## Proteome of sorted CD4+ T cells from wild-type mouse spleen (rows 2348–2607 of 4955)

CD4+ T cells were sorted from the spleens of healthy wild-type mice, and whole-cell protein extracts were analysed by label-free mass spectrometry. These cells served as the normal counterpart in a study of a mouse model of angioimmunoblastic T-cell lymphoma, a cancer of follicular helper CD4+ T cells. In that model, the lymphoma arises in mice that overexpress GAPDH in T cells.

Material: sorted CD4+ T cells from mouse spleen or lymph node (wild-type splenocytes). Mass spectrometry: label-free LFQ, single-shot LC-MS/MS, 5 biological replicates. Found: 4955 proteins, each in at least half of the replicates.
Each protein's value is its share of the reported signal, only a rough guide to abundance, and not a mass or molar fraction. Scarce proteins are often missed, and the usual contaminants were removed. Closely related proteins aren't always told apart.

2348. Map1s Microtubule-associated protein 1S [Q8C052] | 30 ppm
2349. Atxn10 Ataxin-10 [P28658] | 30 ppm
2350. Birc6 Dual E2 ubiquitin-conjugating enzyme/E3 ubiquitin-protein ligase BIRC6 [O88738] | 30 ppm
2351. Akr1c13 Aldo-keto reductase family 1 member C13 [Q8VC28] | 30 ppm
2352. Sbno1 Protein strawberry notch homolog 1 [Q689Z5] | 30 ppm
2353. Naglu Alpha-N-acetylglucosaminidase [O88325] | 30 ppm
2354. Ccs Copper chaperone for superoxide dismutase [Q9WU84] | 30 ppm
2355. Jpt2 Jupiter microtubule associated homolog 2 [Q6PGH2] | 30 ppm
2356. Ubr5 E3 ubiquitin-protein ligase UBR5 [Q80TP3] | 30 ppm
2357. Ep300 Histone acetyltransferase p300 [B2RWS6] | 30 ppm
2358. Srp14 Signal recognition particle 14 kDa protein [P16254] | 30 ppm
2359. Fnbp4 Formin-binding protein 4 [Q6ZQ03] | 30 ppm
2360. Cd47 Leukocyte surface antigen CD47 [Q61735] | 30 ppm
2361. Fmr1 Fragile X messenger ribonucleoprotein 1 [P35922] | 30 ppm
2362. Nbeal2 Neurobeachin-like protein 2 [Q6ZQA0] | 30 ppm
2363. Bccip BRCA2 and CDKN1A-interacting protein [Q9CWI3] | 30 ppm
2364. Mocs3 Adenylyltransferase and sulfurtransferase MOCS3 [A2BDX3] | 30 ppm
2365. Rbm28 RNA-binding protein 28 [Q8CGC6] | 30 ppm
2366. Fth1 Ferritin heavy chain [P09528] | 30 ppm
2367. Thoc7 THO complex subunit 7 homolog [Q7TMY4] | 30 ppm
2368. Tfip11 Tuftelin-interacting protein 11 [Q9ERA6] | 30 ppm
2369. Asap1 Arf-GAP with SH3 domain, ANK repeat and PH domain-containing protein 1 [Q9QWY8] | 30 ppm
2370. Tars2 Threonine--tRNA ligase, mitochondrial [Q3UQ84] | 30 ppm
2371. Ddx41 Probable ATP-dependent RNA helicase DDX41 [Q91VN6] | 30 ppm
2372. Ear2 Eosinophil cationic protein 2 [P97425] | 30 ppm, found in 4 of 5
2373. Slfn5 Schlafen family member 5 [Q8CBA2] | 30 ppm
2374. Rbpj Recombining binding protein suppressor of hairless [P31266] | 30 ppm
2375. Psmg2 Proteasome assembly chaperone 2 [Q9EST4] | 30 ppm
2376. Arfgap2 ADP-ribosylation factor GTPase-activating protein 2 [Q99K28] | 30 ppm
2377. Cdv3 Protein CDV3 [Q4VAA2] | 30 ppm
2378. Cirbp Cold-inducible RNA-binding protein [P60824] | 30 ppm
2379. Dpm1 Dolichol-phosphate mannosyltransferase subunit 1 [O70152] | 29 ppm
2380. Dtd1 D-aminoacyl-tRNA deacylase 1 [Q9DD18] | 29 ppm
2381. Tax1bp1 Tax1-binding protein 1 homolog [Q3UKC1] | 29 ppm, found in 4 of 5
2382. Itgam Integrin alpha-M [P05555] | 29 ppm
2383. Oard1 ADP-ribose glycohydrolase OARD1 [Q8R5F3] | 29 ppm
2384. Mrpl46 Large ribosomal subunit protein mL46 [Q9EQI8] | 29 ppm
2385. Scamp3 Secretory carrier-associated membrane protein 3 [O35609] | 29 ppm
2386. Cst3 Cystatin-C [P21460] | 29 ppm
2387. Prcp Lysosomal Pro-X carboxypeptidase [Q7TMR0] | 29 ppm
2388. Anxa3 Annexin A3 [O35639] | 29 ppm
2389. Fgd3 FYVE, RhoGEF and PH domain-containing protein 3 [O88842] | 29 ppm
2390. Cryzl1 Quinone oxidoreductase-like protein 1 [Q921W4] | 29 ppm
2391. Rab1b Ras-related protein Rab-1B [Q9D1G1] | 29 ppm
2392. Tle4/Tle1 Transducin-like enhancer protein 4 [Q62441] | 29 ppm, found in 4 of 5
2393. Ciao1 Probable cytosolic iron-sulfur protein assembly protein CIAO1 [Q99KN2] | 29 ppm
2394. Acy1 Aminoacylase-1 [Q99JW2] | 29 ppm
2395. Pnpt1 Polyribonucleotide nucleotidyltransferase 1, mitochondrial [Q8K1R3] | 29 ppm
2396. Selenof Selenoprotein F [Q9ERR7] | 29 ppm
2397. Rfc3 Replication factor C subunit 3 [Q8R323] | 29 ppm
2398. Clp1 Polyribonucleotide 5'-hydroxyl-kinase Clp1 [Q99LI9] | 29 ppm
2399. Drg2 Developmentally-regulated GTP-binding protein 2 [Q9QXB9] | 29 ppm
2400. Atp5mf ATP synthase F(0) complex subunit f, mitochondrial [P56135] | 29 ppm
2401. Champ1 Chromosome alignment-maintaining phosphoprotein 1 [Q8K327] | 29 ppm
2402. Hdac3 Histone deacetylase 3 [O88895] | 29 ppm
2403. Sephs2 Selenide, water dikinase 2 [P97364] | 29 ppm
2404. Psd4 PH and SEC7 domain-containing protein 4 [Q8BLR5] | 29 ppm
2405. Zc3h15 Zinc finger CCCH domain-containing protein 15 [Q3TIV5] | 29 ppm
2406. Cd2bp2 CD2 antigen cytoplasmic tail-binding protein 2 [Q9CWK3] | 29 ppm
2407. Ttn Titin [A2ASS6] | 28 ppm
2408. Bag1 BAG family molecular chaperone regulator 1 [Q60739] | 28 ppm
2409. Trappc3 Trafficking protein particle complex subunit 3 [O55013] | 28 ppm
2410. Tma7 Translation machinery-associated protein 7 [Q8K003] | 28 ppm
2411. Dcaf7 DDB1- and CUL4-associated factor 7 [P61963] | 28 ppm
2412. Csnk2a2 Casein kinase II subunit alpha' [O54833] | 28 ppm
2413. Rab11fip1 Rab11 family-interacting protein 1 [Q9D620] | 28 ppm
2414. Dis3l2 DIS3-like exonuclease 2 [Q8CI75] | 28 ppm
2415. Lyz2 Lysozyme C-2 [P08905] | 28 ppm
2416. Arhgap27 Rho GTPase-activating protein 27 [A2AB59] | 28 ppm
2417. Smap1 Stromal membrane-associated protein 1 [Q91VZ6] | 28 ppm
2418. Oxsm 3-oxoacyl-[acyl-carrier-protein] synthase, mitochondrial [Q9D404] | 28 ppm
2419. Foxp1 Forkhead box protein P1 [P58462] | 28 ppm
2420. Gclm Glutamate--cysteine ligase regulatory subunit [O09172] | 28 ppm
2421. Nipbl Nipped-B-like protein [Q6KCD5] | 28 ppm
2422. Apool MICOS complex subunit Mic27 [Q78IK4] | 28 ppm
2423. Fbxo22 F-box only protein 22 [Q78JE5] | 28 ppm
2424. Cdk5 Cyclin-dependent kinase 5 [P49615] | 28 ppm
2425. Spryd4 SPRY domain-containing protein 4 [Q91WK1] | 28 ppm
2426. Fam114a2 Protein FAM114A2 [Q8VE88] | 28 ppm
2427. Myo9b Unconventional myosin-IXb [Q9QY06] | 28 ppm
2428. Sp1 Transcription factor Sp1 [O89090] | 28 ppm
2429. Mrpl37 Large ribosomal subunit protein mL37 [Q921S7] | 28 ppm
2430. Hddc2 5'-deoxynucleotidase HDDC2 [Q3SXD3] | 28 ppm
2431. Eny2 Transcription and mRNA export factor ENY2 [Q9JIX0] | 28 ppm
2432. Ifi30 Gamma-interferon-inducible lysosomal thiol reductase [Q9ESY9] | 28 ppm
2433. Sap30bp SAP30-binding protein [Q02614] | 28 ppm
2434. Mapkapk2 MAP kinase-activated protein kinase 2 [P49138] | 28 ppm
2435. Med15 Mediator of RNA polymerase II transcription subunit 15 [Q924H2] | 28 ppm
2436. Cdc16 Cell division cycle protein 16 homolog [Q8R349] | 28 ppm
2437. Cisd2 CDGSH iron-sulfur domain-containing protein 2 [Q9CQB5] | 28 ppm
2438. Pign GPI ethanolamine phosphate transferase 1 [Q9R1S3] | 28 ppm, found in 4 of 5
2439. Sap130 Histone deacetylase complex subunit SAP130 [Q8BIH0] | 28 ppm
2440. Abhd14b Putative protein-lysine deacylase ABHD14B [Q8VCR7] | 28 ppm
2441. Apmap Adipocyte plasma membrane-associated protein [Q9D7N9] | 28 ppm
2442. Hdgfl3 Hepatoma-derived growth factor-related protein 3 [Q9JMG7] | 28 ppm
2443. Fech Ferrochelatase, mitochondrial [P22315] | 27 ppm
2444. Ngdn Neuroguidin [Q9DB96] | 27 ppm
2445. Taok3 Serine/threonine-protein kinase TAO3 [Q8BYC6] | 27 ppm
2446. Aldh1b1 Aldehyde dehydrogenase X, mitochondrial [Q9CZS1] | 27 ppm
2447. Polr2k DNA-directed RNA polymerases I, II, and III subunit RPABC4 [Q63871] | 27 ppm
2448. Irf4 Interferon regulatory factor 4 [Q64287] | 27 ppm
2449. Crocc Rootletin [Q8CJ40] | 27 ppm
2450. Isg20l2 Interferon-stimulated 20 kDa exonuclease-like 2 [Q3U1G5] | 27 ppm
2451. Commd9 COMM domain-containing protein 9 [Q8K2Q0] | 27 ppm, found in 4 of 5
2452. Exosc9 Exosome complex component RRP45 [Q9JHI7] | 27 ppm
2453. Arid4a AT-rich interactive domain-containing protein 4A [F8VPQ2] | 27 ppm
2454. Eif1ax Eukaryotic translation initiation factor 1A, X-chromosomal [Q8BMJ3] | 27 ppm
2455. Sema4d Semaphorin-4D [O09126] | 27 ppm
2456. Arl3 ADP-ribosylation factor-like protein 3 [Q9WUL7] | 27 ppm
2457. Hsd17b12 Very-long-chain 3-oxoacyl-CoA reductase [O70503] | 27 ppm
2458. Lamp2 Lysosome-associated membrane glycoprotein 2 [P17047] | 27 ppm
2459. Cnot9 CCR4-NOT transcription complex subunit 9 [Q9JKY0] | 27 ppm
2460. Trex1 Three-prime repair exonuclease 1 [Q91XB0] | 27 ppm
2461. Zmiz2 Zinc finger MIZ domain-containing protein 2 [Q8CIE2] | 27 ppm
2462. Zc3h11a Zinc finger CCCH domain-containing protein 11A [Q6NZF1] | 27 ppm
2463. Retnlg Resistin-like gamma [Q8K426] | 27 ppm, found in 3 of 5
2464. Tbc1d10c Carabin [Q8C9V1] | 27 ppm
2465. Rabif Guanine nucleotide exchange factor MSS4 [Q91X96] | 27 ppm
2466. Lrrc59 Leucine-rich repeat-containing protein 59 [Q922Q8] | 27 ppm
2467. Znf326 DBIRD complex subunit ZNF326 [O88291] | 27 ppm
2468. Pitpnc1 Cytoplasmic phosphatidylinositol transfer protein 1 [Q8K4R4] | 27 ppm
2469. Dera Deoxyribose-phosphate aldolase [Q91YP3] | 27 ppm
2470. Prrc1 Protein PRRC1 [Q3UPH1] | 27 ppm
2471. Las1l Ribosomal biogenesis protein LAS1L [A2BE28] | 27 ppm
2472. Ncbp3 Nuclear cap-binding protein subunit 3 [Q8BZR9] | 27 ppm
2473. Ints11 Integrator complex subunit 11 [Q9CWS4] | 27 ppm
2474. Rab18 Ras-related protein Rab-18 [P35293] | 27 ppm
2475. Wdr55 WD repeat-containing protein 55 [Q9CX97] | 26 ppm
2476. Mavs Mitochondrial antiviral-signaling protein [Q8VCF0] | 26 ppm
2477. Cnpy4 Protein canopy homolog 4 [Q8BQ47] | 26 ppm
2478. Gne Bifunctional UDP-N-acetylglucosamine 2-epimerase/N-acetylmannosamine kinase [Q91WG8] | 26 ppm
2479. P10404 MLV-related proviral Env polyprotein | 26 ppm
2480. Cul2 Cullin-2 [Q9D4H8] | 26 ppm
2481. Sfr1 Swi5-dependent recombination DNA repair protein 1 homolog [Q8BP27] | 26 ppm
2482. Dck Deoxycytidine kinase [P43346] | 26 ppm
2483. Cops7b COP9 signalosome complex subunit 7b [Q8BV13] | 26 ppm
2484. Tm9sf3 Transmembrane 9 superfamily member 3 [Q9ET30] | 26 ppm
2485. Utrn Utrophin [E9Q6R7] | 26 ppm
2486. Wdr74 WD repeat-containing protein 74 [Q8VCG3] | 26 ppm
2487. Pnpo Pyridoxine-5'-phosphate oxidase [Q91XF0] | 26 ppm
2488. Etv6 Transcription factor ETV6 [P97360] | 26 ppm
2489. Gfer FAD-linked sulfhydryl oxidase ALR [P56213] | 26 ppm
2490. Vps26a Vacuolar protein sorting-associated protein 26A [P40336] | 26 ppm
2491. Vta1 Vacuolar protein sorting-associated protein VTA1 homolog [Q9CR26] | 26 ppm
2492. Map4k2 Mitogen-activated protein kinase kinase kinase kinase 2 [Q61161] | 26 ppm
2493. Rab27a Ras-related protein Rab-27A [Q9ERI2] | 26 ppm
2494. Gsk3a Glycogen synthase kinase-3 alpha [Q2NL51] | 26 ppm
2495. Efl1 Elongation factor-like GTPase 1 [Q8C0D5] | 26 ppm
2496. Hmga1 High mobility group protein HMG-I/HMG-Y [P17095] | 26 ppm
2497. Exosc3 Exosome complex component RRP40 [Q7TQK4] | 26 ppm
2498. Rap1a Ras-related protein Rap-1A [P62835] | 26 ppm
2499. Ints2 Integrator complex subunit 2 [Q80UK8] | 26 ppm
2500. Dcaf1 DDB1- and CUL4-associated factor 1 [Q80TR8] | 26 ppm
2501. Uck2 Uridine-cytidine kinase 2 [Q99PM9] | 26 ppm
2502. Nosip Nitric oxide synthase-interacting protein [Q9D6T0] | 26 ppm
2503. Rbm27 RNA-binding protein 27 [Q5SFM8] | 26 ppm
2504. Rad51 DNA repair protein RAD51 homolog 1 [Q08297] | 26 ppm, found in 4 of 5
2505. Mcu Calcium uniporter protein, mitochondrial [Q3UMR5] | 26 ppm
2506. Prkaa1 5'-AMP-activated protein kinase catalytic subunit alpha-1 [Q5EG47] | 26 ppm
2507. Ftl1 Ferritin light chain 1 [P29391] | 26 ppm
2508. Ndufs7 NADH dehydrogenase [ubiquinone] iron-sulfur protein 7, mitochondrial [Q9DC70] | 26 ppm
2509. Wac WW domain-containing adapter protein with coiled-coil [Q924H7] | 25 ppm
2510. Abraxas1 BRCA1-A complex subunit Abraxas 1 [Q8BPZ8] | 25 ppm
2511. Pum1 Pumilio homolog 1 [Q80U78] | 25 ppm
2512. Abr Active breakpoint cluster region-related protein [Q5SSL4] | 25 ppm
2513. Abcb1a ATP-dependent translocase ABCB1 [P21447] | 25 ppm
2514. Ado 2-aminoethanethiol dioxygenase [Q6PDY2] | 25 ppm
2515. Snapin SNARE-associated protein Snapin [Q9Z266] | 25 ppm
2516. Ifi203 Interferon activated gene 203 [E9QAN9] | 25 ppm
2517. Mrpl41 Large ribosomal subunit protein mL41 [Q9CQN7] | 25 ppm, found in 4 of 5
2518. Lcmt1 Leucine carboxyl methyltransferase 1 [A0A0U1RNF2] | 25 ppm
2519. Plaat3 Phospholipase A and acyltransferase 3 [Q8R3U1] | 25 ppm
2520. Ube2q1 Ubiquitin-conjugating enzyme E2 Q1 [Q7TSS2] | 25 ppm
2521. Lage3 EKC/KEOPS complex subunit Lage3 [Q9CR70] | 25 ppm
2522. Vps33a Vacuolar protein sorting-associated protein 33A [Q9D2N9] | 25 ppm
2523. Bola1 BolA-like protein 1 [Q9D8S9] | 25 ppm
2524. Gimap1 GTPase IMAP family member 1 [P70224] | 25 ppm
2525. Maz Myc-associated zinc finger protein [P56671] | 25 ppm
2526. Smyd5 Protein-lysine N-trimethyltransferase SMYD5 [Q3TYX3] | 25 ppm
2527. Agk Acylglycerol kinase, mitochondrial [Q9ESW4] | 25 ppm
2528. Chmp2a Charged multivesicular body protein 2a [Q9DB34] | 25 ppm
2529. Derpc Decreased expression in renal and prostate cancer protein [P0CG14] | 25 ppm
2530. Vcf1 VCP nuclear cofactor family member 1 [A2A6P4] | 25 ppm
2531. Rexo4 RNA exonuclease 4 [Q6PAQ4] | 25 ppm
2532. Arfgap1 ADP-ribosylation factor GTPase-activating protein 1 [Q9EPJ9] | 25 ppm
2533. Trappc11 Trafficking protein particle complex subunit 11 [B2RXC1] | 25 ppm
2534. Hypk Huntingtin-interacting protein K [Q9CR41] | 25 ppm
2535. Cnot3 CCR4-NOT transcription complex subunit 3 [Q8K0V4] | 25 ppm
2536. Ranbp9 Ran-binding protein 9 [P69566] | 25 ppm
2537. Acad8 Isobutyryl-CoA dehydrogenase, mitochondrial [Q9D7B6] | 25 ppm
2538. Mtnd4 NADH-ubiquinone oxidoreductase chain 4 [P03911] | 25 ppm
2539. Glipr2 Golgi-associated plant pathogenesis-related protein 1 [Q9CYL5] | 25 ppm
2540. Arap1 Arf-GAP with Rho-GAP domain, ANK repeat and PH domain-containing protein 1 [Q4LDD4] | 25 ppm
2541. Mier1 Mesoderm induction early response protein 1 [Q5UAK0] | 25 ppm
2542. Bcl2l13 Bcl-2-like protein 13 [P59017] | 25 ppm
2543. Surf6 Surfeit locus protein 6 [P70279] | 25 ppm
2544. Eif2b1 Translation initiation factor eIF2B subunit alpha [Q99LC8] | 25 ppm
2545. Gga1 ADP-ribosylation factor-binding protein GGA1 [Q8R0H9] | 25 ppm
2546. Pes1 Pescadillo homolog [Q9EQ61] | 25 ppm
2547. Mtmr3 Phosphatidylinositol-3,5-bisphosphate 3-phosphatase MTMR3 [Q8K296] | 25 ppm
2548. Snx9 Sorting nexin-9 [Q91VH2] | 25 ppm
2549. Jak1 Tyrosine-protein kinase JAK1 [P52332] | 24 ppm
2550. Ipcef1 Interactor protein for cytohesin exchange factors 1 [Q5DU31] | 24 ppm
2551. Dnajc2 DnaJ homolog subfamily C member 2 [P54103] | 24 ppm
2552. Hspbp1 Hsp70-binding protein 1 [Q99P31] | 24 ppm
2553. Usp25 Ubiquitin carboxyl-terminal hydrolase 25 [P57080] | 24 ppm
2554. Galt Galactose-1-phosphate uridylyltransferase [Q03249] | 24 ppm
2555. Tbc1d17 TBC1 domain family member 17 [Q8BYH7] | 24 ppm
2556. Guk1 Guanylate kinase [Q64520] | 24 ppm
2557. Kpna2 Importin subunit alpha-1 [P52293] | 24 ppm
2558. Ublcp1 Ubiquitin-like domain-containing CTD phosphatase 1 [Q8BGR9] | 24 ppm
2559. Msantd2 Myb/SANT-like DNA-binding domain-containing protein 2 [Q6NZR2] | 24 ppm
2560. Ptp4a2 Protein tyrosine phosphatase type IVA 2 [O70274] | 24 ppm
2561. Nabp2 SOSS complex subunit B1 [Q8R2Y9] | 24 ppm, found in 4 of 5
2562. Acp6 Lysophosphatidic acid phosphatase type 6 [Q8BP40] | 24 ppm
2563. Taf12 Transcription initiation factor TFIID subunit 12 [Q8VE65] | 24 ppm
2564. Cars1 Cysteine--tRNA ligase, cytoplasmic [Q9ER72] | 24 ppm
2565. Pcbd2 Pterin-4-alpha-carbinolamine dehydratase 2 [Q9CZL5] | 24 ppm
2566. Taf6 Transcription initiation factor TFIID subunit 6 [Q62311] | 24 ppm
2567. Ifi211 Interferon-activable protein 211 [P0DOV1] | 24 ppm
2568. Stk39 STE20/SPS1-related proline-alanine-rich protein kinase [Q9Z1W9] | 24 ppm
2569. Cox17 Cytochrome c oxidase copper chaperone [P56394] | 24 ppm
2570. Rpe Ribulose-phosphate 3-epimerase [Q8VEE0] | 24 ppm
2571. Nudcd2 NudC domain-containing protein 2 [Q9CQ48] | 24 ppm
2572. Ccdc22 Coiled-coil domain-containing protein 22 [Q9JIG7] | 24 ppm
2573. Dffb DNA fragmentation factor subunit beta [O54788] | 24 ppm
2574. Atp6v1g1 V-type proton ATPase subunit G 1 [Q9CR51] | 24 ppm
2575. Gstp3 Glutathione S-transferase [Q8VC73] | 24 ppm
2576. Trac T-cell receptor alpha chain constant [P01849] | 24 ppm
2577. Mki67 Proliferation marker protein Ki-67 [E9PVX6] | 24 ppm
2578. Mta3 Metastasis-associated protein MTA3 [Q924K8] | 24 ppm
2579. Sgpl1 Sphingosine-1-phosphate lyase 1 [Q8R0X7] | 24 ppm
2580. Sacs Sacsin [Q9JLC8] | 24 ppm
2581. Irf2bp1 Interferon regulatory factor 2-binding protein 1 [Q8R3Y8] | 24 ppm
2582. Psmf1 Proteasome inhibitor PI31 subunit [Q8BHL8] | 24 ppm
2583. Golga3 Golgin subfamily A member 3 [P55937] | 24 ppm
2584. Atad2b ATPase family, AAA domain containing 2B [E9Q166] | 24 ppm
2585. Gclc Glutamate--cysteine ligase catalytic subunit [P97494] | 23 ppm
2586. Kif2a Kinesin-like protein KIF2A [P28740] | 23 ppm
2587. Aarsd1 Alanyl-tRNA editing protein Aarsd1 [Q3THG9] | 23 ppm
2588. Lsm12 Protein LSM12 [Q9D0R8] | 23 ppm
2589. Tjp2 Tight junction protein 2 [Q9Z0U1] | 23 ppm
2590. Tacc1 Transforming acidic coiled-coil-containing protein 1 [Q6Y685] | 23 ppm
2591. Abcb7 Iron-sulfur clusters transporter ABCB7, mitochondrial [Q61102] | 23 ppm
2592. Tubb2b Tubulin beta-2B chain [Q9CWF2] | 23 ppm
2593. Tut7 Terminal uridylyltransferase 7 [Q5BLK4] | 23 ppm
2594. Pin1 Peptidyl-prolyl cis-trans isomerase NIMA-interacting 1 [Q9QUR7] | 23 ppm, found in 4 of 5
2595. Rpl22l1 Ribosomal protein eL22-like 1 [Q9D7S7] | 23 ppm, found in 4 of 5
2596. Exoc5 Exocyst complex component 5 [Q3TPX4] | 23 ppm
2597. Kgd4 Alpha-ketoglutarate dehydrogenase component 4 [Q9CQX8] | 23 ppm
2598. Ipo11 Importin-11 [Q8K2V6] | 23 ppm
2599. Nxt1 NTF2-related export protein 1 [Q9QZV9] | 23 ppm
2600. Saal1 Protein SAAL1 [Q9D2C2] | 23 ppm
2601. Ggct Gamma-glutamylcyclotransferase [Q9D7X8] | 23 ppm
2602. Tsg101 Tumor susceptibility gene 101 protein [Q61187] | 23 ppm
2603. Tmed2 Transmembrane emp24 domain-containing protein 2 [Q9R0Q3] | 23 ppm
2604. Nfyb Nuclear transcription factor Y subunit beta [P63139] | 23 ppm
2605. Uqcr10 Cytochrome b-c1 complex subunit 9 [Q8R1I1] | 23 ppm
2606. Prtn3 Myeloblastin [Q61096] | 23 ppm, found in 4 of 5
2607. Iscu Iron-sulfur cluster assembly enzyme ISCU [Q9D7P6] | 23 ppm